**Homo sapiens Centromere protein F (CENPF) (entries 1 to 267 of 802)**

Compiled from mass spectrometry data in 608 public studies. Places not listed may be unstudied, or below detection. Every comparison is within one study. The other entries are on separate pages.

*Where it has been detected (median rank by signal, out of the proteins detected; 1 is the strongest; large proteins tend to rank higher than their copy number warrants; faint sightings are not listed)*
• embryoid bodies — #47 of 7200 (1 study)
• OCI-Ly1 cells — #65 of 7900 (1 study)
• LM2 cells — #67 of 7400 (1 study)
• KBM-7 cells — #130 of 7500 (1 study)
• ovarian clear cell carcinoma cells — #130 of 6100 (1 study)
• MEL202 R625G-DEG cells — #180 of 7900 (1 study)
• K029A cells — #180 of 6600 (1 study)
• BT-20 cells — #210 of 8100 (1 study)
• H4 neuroglioma cells — #140 of 3500 (1 study)
• NALM-6 cells — #220 of 8100 (1 study)
• RC-K8 cells — #250 of 7800 (1 study)
• Hep3B2.1-7 cells — #280 of 6600 (1 study)
• D283 Med cells — #390 of 9600 (1 study)
• JJN-3 cells — #400 of 8400 (1 study)
• T-ALL cells — #410 of 7500 (1 study)
• 1BR3-hTERT cells — #460 of 7400 (1 study)
• BeWo b30 cells — #350 of 4000 (1 study)
• NCI-H929 cells — #530 of 8500 (1 study)
• skeletal muscle fibers — #250 of 1800 (3 studies, 200 to 1400)
• 1321N1 cells — #610 of 11000 (1 study)
• A549 cells (Homo sapiens with Simian adenovirus Y25 with Severe acute respiratory syndrome coronavirus 2) — #480 of 6400 (1 study)
• podocytes — #310 of 2400 (1 study)
• TIG-3 cells — #530 of 6700 (1 study)
• SNU-423 cells — #530 of 6600 (1 study)
• foreskin fibroblasts — #570 of 7200 (1 study)
• fibroblasts (Homo sapiens with Murine respirovirus) — #590 of 7300 (1 study)
• SNU-C5 cells (Homo sapiens with Escherichia coli) — #700 of 9100 (1 study)
• SNU-C5 cells — #670 of 8000 (1 study)
• MDA-MB-231-LM2 cells — #570 of 5600 (1 study)
• HaCaT cells (Homo sapiens with Human alphaherpesvirus 1) — #620 of 5800 (1 study)
• renal proximal tubular epithelial cells (Homo sapiens with BK polyomavirus) — #740 of 7500 (1 study)
• osteosarcoma cells — #730 of 7100 (1 study)
• SK-N-BE(2) cells — #650 of 5600 (1 study)
• lymph node — #410 of 2000 (1 study)
• Ewing sarcoma cells — #780 of 7300 (1 study)
• SK-N-BE(2) cells (Homo sapiens with Human alphaherpesvirus 3) — #690 of 5600 (1 study)
• Caco-2 cells — #770 of 6800 (3 studies, 230 to 2600)
• giant cell tumor of bone cells — #790 of 7000 (1 study)
• regulatory T cells — #540 of 3100 (1 study)
• fibroblasts (Homo sapiens with Human betaherpesvirus 5) — #840 of 6900 (1 study)
• thyroid — #460 of 1900 (1 study)
• AML cells — #830 of 6200 (2 studies, 640 to 1000)
• NB1 cells — #970 of 8300 (2 studies, 250 to 1700)
• embryonic stem cells — #900 of 7100 (6 studies, 250 to 4400)
• renal proximal tubular epithelial cells — #940 of 7500 (1 study)
• AGS cells — #880 of 6500 (2 studies, 230 to 1500)
• Hs 578T cells — #810 of 5500 (1 study)
• luminal progenitor cells — #840 of 5800 (1 study)
• RS4;11 cells — #840 of 5800 (1 study)
• cancer cell lines — #940 of 6900 (2 studies, 460 to 1400)
• HFFF2 cells (Homo sapiens with Human betaherpesvirus 5) — #930 of 6800 (1 study)
• skin-derived mast cells — #740 of 4100 (1 study)
• SKM-1 cells — #910 of 6000 (1 study)
• urothelial cells (Homo sapiens with BK polyomavirus) — #1000 of 7500 (1 study)
• HFFF-TERT fibroblasts (Homo sapiens with Vaccinia virus) — #990 of 6900 (2 studies, 610 to 1400)
• 451Lu cells — #770 of 4000 (1 study)
• KG-1 cells — #950 of 6000 (1 study)
• sweat — #380 of 920 (2 studies, 290 to 460)
• MIA PaCa-2 cells — #990 of 6100 (5 studies, 480 to 3700)
• urothelial cells — #1100 of 7500 (1 study)
• ML-2 cells — #980 of 5800 (1 study)
• MD55A3 cells — #1100 of 7700 (1 study)
• SF188 cells — #700 of 2800 (1 study)
• chronic lymphocytic leukemia cells — #730 of 3000 (1 study)
• medulla oblongata — #720 of 2900 (1 study)
• CHME3 cells — #830 of 3800 (1 study)
• COR-L24 cells — #1200 of 8500 (1 study)
• KYSE-270 cells — #1200 of 8300 (1 study)
• SW1990 cells — #1100 of 7000 (1 study)
• LS1034 cells — #1200 of 7900 (1 study)
• HLE-B3 cells — #940 of 4600 (1 study)
• patient-derived glioblastoma cells — #890 of 4100 (1 study)
• skull — #1000 of 5100 (1 study)
• SK-MEL-28 cells — #1500 of 11000 (1 study)
• HFFF-TERT fibroblasts — #1200 of 6900 (2 studies, 710 to 1700)
• SEM cells — #1300 of 8100 (1 study)
• SIG-M5 cells — #1100 of 5800 (1 study)
• MDA-MB-468 cells — #1200 of 6700 (3 studies, 920 to 1500)
• MM6 cells — #1200 of 5900 (1 study)
• BT-549 cells — #1300 of 7000 (3 studies, 730 to 1600)
• THP-1 macrophages — #1200 of 5500 (3 studies, 570 to 3600)
• MAST109 cells — #1500 of 8700 (1 study)
• cultured breast cell line — #1300 of 6900 (1 study)
• tumor pericytes — #1200 of 5600 (1 study)
• HT-1080 cells — #1200 of 6200 (4 studies, 890 to 2700)
• OCI-AML5 cells — #1200 of 5900 (1 study)
• SU.86.86 cells — #1400 of 7900 (1 study)
• UT-7 cells — #1200 of 5900 (1 study)
• fibroblasts — #1400 of 7300 (3 studies, 600 to 2800)
• Mast97 cells — #1500 of 8700 (1 study)
• PLB-985 cells — #1200 of 5900 (1 study)
• SK-MEL-2 cells — #1300 of 6600 (1 study)
• HCCLM3 cells — #1300 of 5800 (1 study)
• SaOS-2 cells — #1400 of 7000 (1 study)
• CD8+ T cell clones — #890 of 2800 (1 study)
• HAP1 cells — #1400 of 7100 (11 studies, middle half 820 to 2500)
• T47D cells — #1300 of 5700 (4 studies, 900 to 3900)
• stem cell-derived cerebral organoids — #1300 of 5600 (1 study)
• vertebra — #1300 of 5700 (1 study)
• SH-SY5Y cells — #1500 of 7500 (12 studies, middle half 860 to 2500)
• Panc 10.05 cells — #1300 of 5500 (1 study)
• induced pluripotent stem cells — #1500 of 7700 (15 studies, middle half 1300 to 3700)
• MOLT-4 cells — #1300 of 5600 (2 studies, 1200 to 1400)
• NB4 cells — #1400 of 6000 (1 study)
• MCF10A cells — #1300 of 5600 (3 studies, 110 to 4600)
• OCI-AML3 cells — #1300 of 5200 (2 studies, 810 to 1700)
• AsPC-1 cells — #1500 of 6700 (1 study)
• RPMI-8226 cells — #1400 of 6200 (2 studies, 900 to 2000)
• HPAC cells — #1400 of 6100 (1 study)
• naive pluripotent stem cells — #1200 of 4300 (1 study)
• HaCaT cells — #1700 of 8400 (3 studies, 550 to 3100)
• U937 cells — #1400 of 5400 (6 studies, 710 to 2000)
• Flp-In T-REx 293 cells — #1700 of 8300 (1 study)
• HT-29 cells — #1700 of 8300 (4 studies, 140 to 3700)
• MDA-MB-231 cells — #1400 of 5700 (22 studies, middle half 960 to 2300)
• OCI cells — #1000 of 2900 (1 study)
• lung tumor — #1600 of 6800 (2 studies, 1200 to 2000)
• HFFF-TERT fibroblasts (Homo sapiens with Human betaherpesvirus 5) — #1600 of 7000 (2 studies, 1400 to 1900)
• TT cells — #1800 of 8100 (1 study)
• H4 cells — #1400 of 5100 (1 study)
• PL-21 cells — #1500 of 5700 (1 study)
• A-498 cells — #1700 of 7400 (1 study)
• melanoma tumor — #1000 of 2700 (1 study)
• bone marrow mesenchymal stem cells — #1700 of 7100 (1 study)
• K562 cells — #1700 of 6900 (17 studies, middle half 970 to 2500)
• SUM159PT cells — #1600 of 6400 (3 studies, 750 to 3200)
• LS180 cells — #2100 of 11000 (1 study)
• HEL92.1.7 cells — #1600 of 5800 (1 study)
• hepatocyte spheroids — #1200 of 3200 (1 study)
• dermal lymphatic endothelial cells — #1400 of 4600 (1 study)
• osteoblasts — #1700 of 7100 (1 study)
• JeKo-1 cells — #1500 of 5500 (1 study)
• U2OS cells — #1700 of 6500 (12 studies, middle half 600 to 2000)
• gastric cancer cell lines — #1800 of 7500 (1 study)
• KCNR cells — #1900 of 8700 (1 study)
• SD-1 cells — #1600 of 5700 (1 study)
• EOL-1 cells — #1600 of 5900 (1 study)
• SK-BR-3 cells — #1600 of 5700 (2 studies, 1300 to 1900)
• pelvis — #1600 of 5400 (1 study)
• KG-1a cells — #1600 of 6000 (1 study)
• Ishikawa cells — #1700 of 6800 (1 study)
• Flp-In 293 cells — #1900 of 7700 (1 study)
• RPTEC/TERT1 cells — #1300 of 4000 (1 study)
• UM-UC-3 cells — #1500 of 5200 (1 study)
• Huh7 cells (Homo sapiens with Severe acute respiratory syndrome coronavirus 2) — #1900 of 7600 (1 study)
• EBC-1 cells — #1800 of 7100 (1 study)
• Mono-Mac-6 cells — #1700 of 6000 (1 study)
• KM12L4a cells — #1600 of 5600 (1 study)
• U1 cells (Homo sapiens with Human immunodeficiency virus 1) — #1800 of 6400 (1 study)
• HL-60 cells — #1700 of 5700 (3 studies, 410 to 1900)
• HUVEC-CS cells — #1700 of 5900 (1 study)
• VCaP cells — #1900 of 7100 (1 study)
• mesenchymal stem cells — #1900 of 6900 (2 studies, 1700 to 2000)
• SET-2 cells — #1700 of 5900 (1 study)
• T24 cells — #2000 of 7700 (2 studies, 1100 to 2900)
• OVCAR-8 cells — #1900 of 6600 (1 study)
• NT2-D1 cells — #1600 of 4800 (1 study)
• KMS-34 cells — #1600 of 4700 (1 study)
• RH36 cells — #1500 of 4300 (1 study)
• trophectoderm-like cells — #2200 of 8600 (1 study)
• Calu-3 cells (Homo sapiens with Severe acute respiratory syndrome coronavirus 2) — #2100 of 7400 (2 studies, 1200 to 2900)
• liver spheroids — #1800 of 5900 (1 study)
• A549-ACE2 cells — #1800 of 5700 (2 studies, 500 to 3100)
• OCI-AML2 cells — #1800 of 5200 (2 studies, 840 to 2700)
• THP-1 cells — #1700 of 4800 (11 studies, middle half 1300 to 2100)
• Jurkat cells — #1900 of 6200 (15 studies, middle half 1500 to 2400)
• 293T cells — #2100 of 7600 (1 study)
• macrophages — #1500 of 3900 (1 study)
• T-REx-293 cells — #2100 of 7100 (2 studies, 1500 to 2600)
• ALL-SIL cells — #1400 of 3300 (1 study)
• KARPAS-45 cells — #1400 of 3400 (1 study)
• 293T cells (Homo sapiens with Severe acute respiratory syndrome coronavirus 2) — #2100 of 7600 (1 study)
• SeAx cells — #1500 of 3500 (1 study)
• A549 cells (Homo sapiens with Human adenovirus C serotype 5) — #1900 of 5600 (1 study)
• H9 embryonic stem cells — #1700 of 4600 (1 study)
• heart — #1100 of 2000 (1 study)
• A2780 cells — #2200 of 7600 (2 studies, 1500 to 2900)
• GAMG cells — #2100 of 7000 (2 studies, 2100 to 2200)
• HPB-ALL cells — #1500 of 3200 (1 study)
• MM.1S cells — #2000 of 6400 (6 studies, 150 to 4400)
• 22Rv1 cells — #2000 of 6000 (5 studies, 810 to 3800)
• A375 cells — #2000 of 6200 (6 studies, 460 to 2700)
• LNCaP AI cells — #2100 of 6700 (1 study)
• MRC-5 cells — #1500 of 3500 (1 study)
• colon submucosa/wall — #1400 of 3000 (1 study)
• cultured cancer cells — #2400 of 8300 (1 study)
• RPE1 cells — #1600 of 3700 (2 studies, 1400 to 1800)
• LOUCY cells — #1600 of 3600 (1 study)
• neural progenitor cells — #2300 of 7500 (2 studies, 1800 to 2700)
• RCC4 cells — #2100 of 6300 (1 study)
• RKO cells — #2000 of 5900 (7 studies, 98 to 3500)
• iPS cells — #1700 of 3800 (4 studies, 1400 to 1800)
• SK-MEL-239 cells — #1900 of 4700 (1 study)
• A549-hACE2 cells — #2200 of 6700 (1 study)
• A549-hACE2 cells (Homo sapiens with Severe acute respiratory syndrome coronavirus 2) — #2200 of 6700 (1 study)
• HD-MB03 cells — #1800 of 4300 (2 studies, 1700 to 1900)
• MFM223 and MDA-MB-231 cells — #2300 of 6900 (1 study)
• carotid atherosclerotic plaque — #1800 of 4400 (1 study)
• HK-2 cells (Homo sapiens with Severe acute respiratory syndrome coronavirus 2) — #1800 of 4300 (1 study)
• SKOV3-IP1 cells — #2200 of 6300 (1 study)
• BT-474 cells — #2100 of 5800 (4 studies, 1600 to 3100)
• OECM-1 cells — #2300 of 6700 (1 study)
• cervical squamous cell carcinoma cells — #2200 of 6300 (1 study)
• U251 cells — #2300 of 6600 (2 studies, 1700 to 2800)
• OVCAR-3 cells — #2600 of 8700 (2 studies, 2300 to 2900)
• iPSC-derived astrocytes (Homo sapiens with JC polyomavirus) — #2500 of 7600 (1 study)
• DAOY cells — #2400 of 7000 (1 study)
• A549 cells — #2400 of 7300 (15 studies, middle half 1500 to 2900)
• A549-ACE2 cells (Homo sapiens with Severe acute respiratory syndrome coronavirus 2) — #2200 of 5700 (2 studies, 920 to 3400)
• Huh7 cells (Homo sapiens with MERS coronavirus) — #2400 of 6900 (1 study)
• CD34+ hematopoietic stem/progenitor cells — #2400 of 7000 (1 study)
• HEK293 cells — #2400 of 7100 (31 studies, middle half 1500 to 3400)
• Calu-3 cells — #2500 of 7400 (1 study)
• neural stem cells — #2700 of 8400 (2 studies, 2400 to 2900)
• cultured adipocytes — #2300 of 6000 (1 study)
• Kasumi-1 cells — #2100 of 5000 (2 studies, 2000 to 2200)
• HMC3 cells — #2600 of 8100 (2 studies, 2300 to 3000)
• ChiPS4 cells — #1800 of 3900 (1 study)
• neuroblastoma cells — #1800 of 3800 (1 study)
• ARPE-19 cells — #2700 of 8300 (1 study)
• PEER cells — #1700 of 3400 (1 study)
• CCRF-CEM cells — #1800 of 3600 (1 study)
• T cells — #1900 of 4100 (2 studies, 1200 to 2600)
• SW620 cells — #2400 of 6500 (5 studies, 1100 to 4500)
• Ewing sarcoma xenograft tumors (Homo sapiens with Mus musculus) — #2200 of 5600 (1 study)
• P12-ICHIKAWA cells — #1700 of 3300 (1 study)
• low-grade serous ovarian cancer cells — #1800 of 3400 (1 study)
• prostate cancer cells — #2300 of 5800 (2 studies, 260 to 4400)
• A549 cells (Homo sapiens with Influenza B virus) — #2200 of 5300 (1 study)
• AC16 cells (Homo sapiens with Severe acute respiratory syndrome coronavirus 2) — #2000 of 4400 (1 study)
• colorectal cancer organoids — #2400 of 6200 (1 study)
• hTERT RPE-1 cells — #2800 of 7800 (2 studies, 1200 to 4300)
• VL-17A cells — #2400 of 6100 (1 study)
• HCT116 cells — #2600 of 6700 (17 studies, middle half 1500 to 3800)
• iPSC-derived endothelial cells — #2600 of 6700 (1 study)
• HepG2 cells — #2700 of 7400 (10 studies, middle half 2300 to 3800)
• MOLT-16 cells — #1800 of 3400 (1 study)
• MCF7 cells — #2600 of 6900 (11 studies, middle half 1800 to 3000)
• SU-DIPGXIII cells — #1600 of 2600 (1 study)
• WM239A cells — #2700 of 7200 (1 study)
• pelvis bone marrow — #2400 of 5500 (1 study)
• A375R cells — #2400 of 5600 (1 study)
• HEK293T cells — #2600 of 6200 (29 studies, middle half 1900 to 3600)
• A549 cells (Homo sapiens with Influenza A virus) — #3000 of 8600 (3 studies, 2300 to 4300)
• ERα-CALUX cells — #2300 of 4700 (1 study)
• IMR-32 cells — #1900 of 3200 (1 study)
• glioma stem cells — #3100 of 8500 (2 studies, 2100 to 4000)
• HSMM-C3 cells — #2100 of 4100 (1 study)
• glioblastoma cells — #3100 of 8700 (2 studies, 120 to 6100)
• RMG-1 cells — #1700 of 2500 (1 study)
• cerebral organoids — #2200 of 4400 (2 studies, 1000 to 3400)
• MV4-11 cells — #2600 of 6000 (3 studies, 2500 to 3000)
• DLD-1 cells — #2700 of 6600 (5 studies, 400 to 3200)
• CD4+ T cells — #3000 of 7700 (2 studies, 990 to 5000)
• EGI-1 cells — #2600 of 5800 (1 study)
• NLF cells — #2000 of 3600 (1 study)
• MCF7 and T47D cells — #2900 of 7400 (1 study)
• Panc-1 cells — #2700 of 6600 (5 studies, 530 to 4400)
• HSB-2 cells — #2000 of 3300 (1 study)
• GP2d cells — #2700 of 6200 (1 study)
• HEK293 Flp-In cells — #3200 of 8400 (1 study)
• A549 cells (Homo sapiens with Severe acute respiratory syndrome coronavirus 2) — #2700 of 6000 (2 studies, 2500 to 2900)
• HFFF-TERT fibroblasts (Homo sapiens with human cytomegalovirus) — #3000 of 7300 (1 study)
• iPSC-derived cardiomyocytes — #3300 of 8600 (2 studies, 3200 to 3400)
• U-87 MG cells — #3200 of 7900 (2 studies, 2200 to 4200)
• GSC456 glioblastoma stem cells — #3000 of 7000 (1 study)
• vertebra bone marrow — #2700 of 5400 (1 study)